Title: BOLA2 BolA-like protein 2 in Homo sapiens [Q9H3K6] (entries 1 to 232 of 929)

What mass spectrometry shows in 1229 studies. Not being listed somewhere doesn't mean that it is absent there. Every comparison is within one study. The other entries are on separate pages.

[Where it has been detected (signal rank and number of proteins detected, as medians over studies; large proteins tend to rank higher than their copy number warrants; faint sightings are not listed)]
• VL-17A cells — no. 120 of 6100 (1 study)
• HCC1937 cells — no. 140 of 4100 (1 study)
• A549-ACE2 cells (Homo sapiens with Severe acute respiratory syndrome-related coronavirus) — no. 230 of 5700 (1 study)
• SK-N-BE(2)-C cells — no. 210 of 4700 (1 study)
• NLF cells — no. 190 of 3600 (1 study)
• Flp-In 293 cells — no. 280 of 7700 (1 study)
• SW1463 cells — no. 310 of 8600 (1 study)
• OPM-2 cells — no. 310 of 8100 (1 study)
• OV81.2 cells — no. 290 of 7200 (1 study)
• MDA-MB-415 cells — no. 220 of 4000 (1 study)
• NBL-S cells — no. 210 of 3900 (1 study)
• HEK293 Flp-In cells — no. 320 of 8400 (1 study)
• lymphoma cell lines — no. 350 of 9100 (1 study)
• SK-MEL-2 cells — no. 300 of 6600 (1 study)
• 1321N1 cells — no. 400 of 11000 (1 study)
• blastocyst — no. 310 of 5800 (1 study)
• LP-1 cells — no. 380 of 8100 (1 study)
• H1299 cells — no. 370 of 7300 (3 studies, 180 to 1000)
• skin organoid epidermis — no. 370 of 7100 (1 study)
• MD55A3 cells — no. 380 of 7700 (1 study)
• 2-cell embryo — no. 370 of 6100 (1 study)
• germinal vesicle oocytes — no. 390 of 6000 (1 study)
• SK-MEL-147 cells — no. 460 of 8000 (1 study)
• HMEC-1 cells — no. 310 of 3300 (1 study)
• DU145 cells — no. 420 of 6200 (2 studies, 360 to 490)
• A549-ACE2 cells (Homo sapiens with Severe acute respiratory syndrome coronavirus 2) — no. 400 of 5400 (2 studies, 240 to 550)
• SK-BR-3 cells — no. 410 of 5600 (3 studies, 130 to 1600)
• Jurkat cells — no. 420 of 5600 (19 studies, middle half 330 to 530)
• A549-ACE2 cells — no. 410 of 5400 (2 studies, 260 to 560)
• OMM2.5 cells — no. 330 of 3400 (1 study)
• PL45 cells — no. 280 of 2500 (1 study)
• SUP-T1 cells — no. 300 of 2700 (2 studies, 200 to 400)
• HMy2.C1R cells — no. 510 of 7700 (1 study)
• RPMI-8226 cells — no. 410 of 4900 (3 studies, 290 to 1800)
• NIH:OVCAR-3 cells — no. 420 of 4900 (1 study)
• CaOV3 cells — no. 430 of 5000 (1 study)
• QBI-293 cells — no. 500 of 7000 (1 study)
• IGROV1 cells — no. 450 of 5200 (1 study)
• leukemic stem/progenitor cells — no. 560 of 7800 (1 study)
• placenta barrier model — no. 530 of 7000 (1 study)
• KARPAS-45 cells — no. 370 of 3400 (1 study)
• A2780 cells — no. 510 of 6100 (4 studies, 420 to 620)
• KURAMOCHI cells — no. 460 of 5100 (1 study)
• AGS cells — no. 480 of 5300 (3 studies, 380 to 550)
• pancreatic ductal adenocarcinoma xenograft (Homo sapiens with Mus musculus) — no. 360 of 2800 (1 study)
• OE33 cells — no. 460 of 4600 (2 studies, 170 to 750)
• differentiated neural progenitor cells — no. 540 of 5900 (1 study)
• mobilized peripheral blood CD34+ cells — no. 640 of 8300 (1 study)
• QH cells — no. 440 of 3500 (1 study)
• CCRF-CEM cells — no. 450 of 3600 (1 study)
• blood — no. 440 of 3400 (1 study)
• PANC-1 and stellate cell co-culture — no. 360 of 2200 (1 study)
• SKM-1 cells — no. 590 of 6000 (1 study)
• SH-SY5Y cells — no. 660 of 7100 (16 studies, middle half 470 to 890)
• OVSAHO cells — no. 550 of 5000 (1 study)
• teratoma — no. 460 of 3400 (1 study)
• ALL-SIL cells — no. 460 of 3300 (1 study)
• U-87 MG cells — no. 690 of 7400 (3 studies, 570 to 1100)
• NCI-H660 cells — no. 780 of 9500 (1 study)
• ES-2 cells — no. 560 of 4800 (1 study)
• jejunal enteroids — no. 660 of 6700 (1 study)
• double-positive cells — no. 630 of 5800 (1 study)
• 143B cells — no. 560 of 4500 (1 study)
• CD8+ CAR-T cells — no. 660 of 6400 (1 study)
• melanoma tumor — no. 440 of 2700 (1 study)
• red blood cells — no. 240 of 840 (3 studies, 200 to 270)
• Panc-1 cells — no. 630 of 5600 (8 studies, middle half 550 to 840)
• UT-7 cells — no. 650 of 5900 (1 study)
• neurons — no. 640 of 5800 (1 study)
• MV4-11 cells — no. 680 of 6300 (6 studies, 310 to 850)
• PL-21 cells — no. 650 of 5700 (1 study)
• HEK293 cells — no. 630 of 5400 (53 studies, middle half 440 to 1000)
• patient-derived glioblastoma cells — no. 550 of 4100 (1 study)
• Huh7 xenograft tumor (Homo sapiens with Mus musculus) — no. 570 of 4400 (1 study)
• A375 cells — no. 650 of 5600 (16 studies, middle half 400 to 1000)
• Caki-2 cells — no. 400 of 2100 (2 studies, 300 to 500)
• MCF7 cells — no. 590 of 4600 (33 studies, middle half 410 to 960)
• BeWo b30 cells — no. 550 of 4000 (1 study)
• H1975 cells — no. 480 of 3000 (1 study)
• trophectoderm-like cells — no. 820 of 8600 (1 study)
• MOLT-16 cells — no. 510 of 3400 (1 study)
• HL-60 cells — no. 650 of 5400 (5 studies, 420 to 3200)
• HSB-2 cells — no. 510 of 3300 (1 study)
• B-ALL cells — no. 390 of 1800 (1 study)
• P12-ICHIKAWA cells — no. 520 of 3300 (1 study)
• A431 cells — no. 710 of 6200 (4 studies, 490 to 2800)
• HD-MB03 cells — no. 600 of 4300 (2 studies, 360 to 840)
• SU-DIPGXIII cells — no. 480 of 2600 (1 study)
• RS4;11 cells — no. 720 of 5800 (1 study)
• BE(2)-C cells — no. 700 of 5400 (2 studies, 440 to 950)
• OCI-AML5 cells — no. 730 of 5900 (1 study)
• iPSC-derived midbrain dopaminergic neurons — no. 790 of 6800 (2 studies, 380 to 1200)
• jejunal enterocytes — no. 750 of 6200 (1 study)
• HepG2 cells — no. 770 of 6400 (18 studies, middle half 620 to 1100)
• IMR-32 cells — no. 550 of 3200 (1 study)
• reticulocytes — no. 330 of 1200 (1 study)
• LS1034 cells — no. 870 of 7900 (1 study)
• HEK293T cells (Homo sapiens with Severe acute respiratory syndrome coronavirus 2) — no. 710 of 5200 (1 study)
• OCI cells — no. 530 of 2900 (1 study)
• iPSC-derived cardiomyocyte differentiation culture — no. 650 of 4400 (1 study)
• H460 cells — no. 680 of 4800 (2 studies, 670 to 700)
• JHOC-5 cells — no. 820 of 6900 (2 studies, 410 to 1200)
• differentiated SH-SY5Y cells — no. 360 of 1300 (1 study)
• microglia — no. 840 of 7200 (1 study)
• SD-1 cells — no. 760 of 5700 (1 study)
• NCI-H2030 cells — no. 760 of 5600 (2 studies, 540 to 970)
• ECRF24 cells — no. 580 of 3300 (1 study)
• 2102Ep cells — no. 580 of 3200 (1 study)
• HEL92.1.7 cells — no. 780 of 5800 (1 study)
• iPSC-derived astrocytes (Homo sapiens with JC polyomavirus) — no. 890 of 7600 (1 study)
• endometrium — no. 650 of 4000 (1 study)
• nasal epithelium ALI culture — no. 680 of 4300 (1 study)
• HPAF-II cells — no. 540 of 2700 (3 studies, 230 to 610)
• HEK293T cells — no. 760 of 5400 (44 studies, middle half 470 to 1200)
• BT40 cells — no. 710 of 4600 (1 study)
• H1944 cells — no. 540 of 2700 (1 study)
• H4 cells — no. 750 of 5100 (1 study)
• aortic smooth muscle cells — no. 760 of 5300 (1 study)
• Hs 766T cells — no. 520 of 2400 (2 studies, 480 to 560)
• RCC4 cells — no. 840 of 6300 (1 study)
• tumor interstitial fluid — no. 500 of 2200 (1 study)
• H441 cells — no. 930 of 7700 (2 studies, 750 to 1100)
• U1 cells (Homo sapiens with Human immunodeficiency virus 1) — no. 850 of 6400 (1 study)
• pancreatic cancer cells — no. 900 of 7000 (2 studies, 570 to 1200)
• OVCAR-3 cells — no. 920 of 7300 (3 studies, 440 to 1500)
• NB4 cells — no. 750 of 4900 (2 studies, 630 to 880)
• SCC61 cells — no. 620 of 3300 (1 study)
• H9 embryonic stem cells — no. 730 of 4600 (1 study)
• lung microvascular endothelial cells — no. 730 of 4600 (1 study)
• HGEK-16 gingival keratinocytes (Homo sapiens with Aggregatibacter aphrophilus with Aggregatibacter actinomycetemcomitans) — no. 620 of 3300 (1 study)
• PLB-985 cells — no. 830 of 5900 (1 study)
• Merkel cell carcinoma xenograft tumor (Homo sapiens with Mus musculus) — no. 1100 of 11000 (1 study)
• AsPC-1 cells — no. 700 of 4000 (3 studies, 670 to 2400)
• colon cancer cells — no. 870 of 6100 (1 study)
• Capan-2 cells — no. 550 of 2400 (3 studies, 500 to 700)
• Expi293F cells — no. 650 of 3400 (1 study)
• nasal epithelium ALI culture (Homo sapiens with Severe acute respiratory syndrome coronavirus 2) — no. 730 of 4300 (1 study)
• SeAx cells — no. 660 of 3500 (1 study)
• colorectal cancer organoids — no. 880 of 6200 (3 studies, 670 to 3000)
• SK-MEL-28 cells — no. 940 of 7000 (2 studies, 700 to 1200)
• hTERT RPE-1 cells — no. 950 of 7100 (3 studies, 820 to 3500)
• HPNE cells — no. 800 of 4900 (1 study)
• memory T cells — no. 840 of 5500 (1 study)
• MM.1S cells — no. 850 of 5600 (8 studies, middle half 560 to 1200)
• NB1 cells — no. 1000 of 8300 (2 studies, 710 to 1400)
• WM-266-4 cells — no. 560 of 2500 (1 study)
• Ramos cells — no. 750 of 4300 (4 studies, 550 to 1000)
• A549 cells — no. 900 of 6200 (27 studies, middle half 760 to 1500)
• jejunal mucosa — no. 920 of 6400 (1 study)
• endothelial colony forming cells — no. 1100 of 8300 (1 study)
• myoblasts — no. 670 of 3400 (1 study)
• CD34+ hematopoietic stem/progenitor cells — no. 970 of 7000 (1 study)
• NT2-D1 cells — no. 810 of 4800 (1 study)
• cardiac endothelial cells — no. 1100 of 8400 (1 study)
• pancreatic cancer cell lines — no. 700 of 3500 (1 study)
• myoblasts (Homo sapiens with Zika virus) — no. 680 of 3300 (1 study)
• naive T cells — no. 870 of 5400 (1 study)
• iPSC-derived myoblasts — no. 890 of 5700 (1 study)
• C1R cells — no. 560 of 2200 (1 study)
• T-ALL cells — no. 820 of 4800 (2 studies, 740 to 900)
• HGEK-16 gingival keratinocytes (Homo sapiens with Aggregatibacter aphrophilus) — no. 680 of 3300 (1 study)
• A375R cells — no. 890 of 5600 (1 study)
• EOL-1 cells — no. 910 of 5900 (1 study)
• AC16 cells — no. 960 of 6500 (2 studies, 880 to 1000)
• low-grade serous ovarian carcinoma cell lines — no. 880 of 5500 (1 study)
• hESC-derived organoids — no. 1000 of 7200 (1 study)
• PEER cells — no. 700 of 3400 (1 study)
• head and neck squamous cell carcinoma tumor — no. 1100 of 9200 (1 study)
• JeKo-1 cells — no. 900 of 5500 (1 study)
• PSN1 cells — no. 1100 of 8900 (1 study)
• LM3 cells — no. 880 of 5300 (1 study)
• HUVEC-CS cells — no. 930 of 5900 (1 study)
• T cells — no. 740 of 3700 (5 studies, 200 to 1900)
• cultured cancer cells — no. 1100 of 8300 (1 study)
• thymus — no. 670 of 3100 (1 study)
• MM6 cells — no. 940 of 5900 (1 study)
• HBEC3-KT cells — no. 830 of 4600 (1 study)
• JSQ-3 cells — no. 700 of 3300 (1 study)
• brain endothelial cells — no. 1100 of 8500 (1 study)
• SK-N-SH cells (Homo sapiens with Japanese encephalitis virus) — no. 690 of 3200 (1 study)
• 451Lu cells — no. 770 of 4000 (1 study)
• coronary artery endothelial cells — no. 760 of 3900 (4 studies, 590 to 1500)
• chronic lymphocytic leukemia cells — no. 760 of 3800 (3 studies, 650 to 1300)
• MOLM-13 cells — no. 950 of 5800 (3 studies, 810 to 970)
• SW480 cells — no. 1000 of 6700 (8 studies, middle half 890 to 1600)
• OCI-AML2 cells — no. 900 of 5200 (2 studies, 860 to 950)
• HEL cells — no. 920 of 5500 (1 study)
• PC-3 cells — no. 1000 of 6900 (7 studies, 760 to 1900)
• HPDE cells — no. 630 of 2500 (1 study)
• SK-N-BE(2) cells — no. 1000 of 6600 (2 studies, 750 to 1300)
• trophoblast stem cells — no. 910 of 5200 (2 studies, 440 to 1400)
• H1688 cells — no. 590 of 2200 (1 study)
• MEG-01 cells — no. 1100 of 7300 (2 studies, 720 to 1400)
• gastric cancer cell lines — no. 1100 of 7500 (1 study)
• U937 cells — no. 930 of 5400 (6 studies, 500 to 2800)
• mesenchymal stem cells — no. 1000 of 6300 (3 studies, 920 to 4000)
• blood outgrowth endothelial cells — no. 1200 of 8300 (1 study)
• BJ-5ta cells — no. 1000 of 6400 (1 study)
• BLM cells — no. 1100 of 7700 (1 study)
• T-REx-293 cells — no. 1100 of 7100 (2 studies, 760 to 1400)
• bone marrow plasma cells — no. 900 of 4900 (2 studies, 340 to 1500)
• NT2 cells — no. 1000 of 6100 (2 studies, 520 to 1500)
• LX-2 cells — no. 1100 of 7300 (2 studies, 820 to 1400)
• LOUCY cells — no. 780 of 3600 (1 study)
• SK-N-SH cells (Homo sapiens with West Nile virus) — no. 740 of 3200 (1 study)
• SK-OV-3 cells — no. 760 of 3400 (6 studies, 250 to 1500)
• Mono-Mac-6 cells — no. 1000 of 6000 (1 study)
• SaOS-2 cells — no. 960 of 5400 (2 studies, 370 to 1600)
• KG-1a cells — no. 1000 of 6000 (1 study)
• lung endothelial cells — no. 1200 of 8500 (1 study)
• C3A cells — no. 780 of 3400 (1 study)
• NCI-H23 cells — no. 980 of 5400 (2 studies, 640 to 1300)
• ML-2 cells — no. 1000 of 5800 (1 study)
• NCI-H1975 cells — no. 990 of 5500 (2 studies, 980 to 990)
• ChiPS4 cells — no. 830 of 3900 (1 study)
• rectal cancer — no. 840 of 4000 (1 study)
• CFPAC-1 cells — no. 620 of 2200 (2 studies, 610 to 640)
• umbilical vein endothelial cells — no. 860 of 4100 (6 studies, 530 to 1500)
• K562 cells — no. 1000 of 5900 (21 studies, middle half 760 to 2000)
• liver endothelial cells — no. 1200 of 8400 (1 study)
• SNU-423 cells — no. 1100 of 6600 (1 study)
• ME-1 cells — no. 1000 of 5800 (1 study)
• neural progenitor cells — no. 1000 of 5700 (5 studies, 720 to 2000)
• KG-1 cells — no. 1100 of 6000 (1 study)
• adrenal gland — no. 1100 of 6300 (1 study)
• Hep3B2.1-7 cells — no. 1100 of 6600 (1 study)
• colon goblet cells — no. 1100 of 6800 (1 study)
• SIG-M5 cells — no. 1000 of 5800 (1 study)
• HT-1080 cells — no. 980 of 5000 (5 studies, 300 to 2200)
• medulloblastoma tumor — no. 1300 of 8300 (1 study)
• HEK293A cells — no. 920 of 4400 (1 study)
• SET-2 cells — no. 1100 of 5900 (1 study)